**Vitis vinifera VIT_08s0007g07400, Glutamate dehydrogenase [F6HLB4]**

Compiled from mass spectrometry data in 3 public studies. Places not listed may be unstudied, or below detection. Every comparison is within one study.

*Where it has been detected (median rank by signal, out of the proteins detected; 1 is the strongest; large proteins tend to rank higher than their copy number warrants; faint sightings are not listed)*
- leaf petiole (Vitis vinifera with Grapevine red blotch virus) [no. 190 of 4000 (1 study)]
- leaf petiole [no. 240 of 3900 (1 study)]
- leaf [no. 220 of 2900 (1 study)]
- berry mesocarp [no. 160 of 1400 (1 study)]
- leaf (Vitis vinifera with Grapevine red blotch virus) [no. 250 of 3000 (1 study)]
- young leaf [no. 400 of 2400 (1 study)]
- young leaf (Vitis vinifera with Grapevine red blotch virus) [no. 500 of 2400 (1 study)]
- berry skin [no. 620 of 1000 (1 study)]

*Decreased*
- veraison vs pre-veraison — berry mesocarp of Niagara Rosada grapevine — 2.2× (n=3)
- post-veraison vs pre-veraison — berry mesocarp of Niagara Rosada grapevine — 6.6× (n=3)
- post-veraison vs veraison — berry mesocarp of Niagara Rosada grapevine — 2.8× (n=3)